Title: Positive-mode lipids of whole young Dungeness crabs (Metacarcinus magister) reared at high pH and high oxygen

Dungeness crab megalopae and juveniles were reared for 30 to 33 days in seawater at high pH and high dissolved oxygen. This is the control condition of an experiment that also tested lowered pH (ocean acidification) and low oxygen. Whole animals were frozen, extracted with methanol and MTBE, and the organic phase was profiled by reversed-phase liquid chromatography–mass spectrometry in positive ion mode.

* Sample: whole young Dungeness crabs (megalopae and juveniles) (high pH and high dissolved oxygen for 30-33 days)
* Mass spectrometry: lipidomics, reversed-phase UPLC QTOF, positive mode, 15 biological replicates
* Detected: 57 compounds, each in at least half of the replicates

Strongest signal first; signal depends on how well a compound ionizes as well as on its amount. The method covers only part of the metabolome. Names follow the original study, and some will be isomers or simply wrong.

* PC 38:6
* PC 20:5_22:6
* PE O-38:5
* PC 36:5
* PC 40:10
* PC 19:1_18:4
* PC 40:7
* PC P-36:4
* PC 36:6
* PC 36:4
* PC P-37:5
* PE P-38:4 or PE O-38:5
* PC 39:6
* PC 37:6
* PC 28:0
* PC 30:0
* PC 38:5
* PC 40:6
* PC 31:1
* LPC 16:0
* PE 38:6
* PC 40:8
* PC 34:2
* PC P-38:6
* PE O-38:6
* PE O-40:6 or PE P-40:5
* PE O-36:3
* SM 36:3;O2
* PC 38:7
* PC 31:0
* LPC 22:6
* TG 54:5
* LPC 20:5
* PC P-36:4 or PC O-36:5
* PC 30:1
* LPC 20:3
* PC 34:4
* PC 37:4
* PC 34:3
* PC 40:5
* PE P-36:4 or PE O-36:5
* LPC 18:1
* PC P-34:0 or PC O-34:1
* LacCer 18:1;O2/16:0
* LPC 15:0
* PC 35:4
* PC 36:3
* LPC 20:4
* PE 34:2
* LPC 14:0
* PC P-42:3 or PC O-42:4
* LPC 18:2
* PC 35:3
* LPC 16:1
* DG 38:5
* SM 36:2;O2
* SM 38:2;O2

Phosphatidylcholines dominate, and many carry highly unsaturated chains such as PC 38:6, PC 20:5_22:6 and PC 40:10. These match the eicosapentaenoic and docosahexaenoic acid-rich membranes typical of marine crustaceans. Ether-linked and plasmalogen phosphatidylethanolamines such as PE O-38:5 also rank high, while the one triglyceride listed, TG 54:5, is at a low level.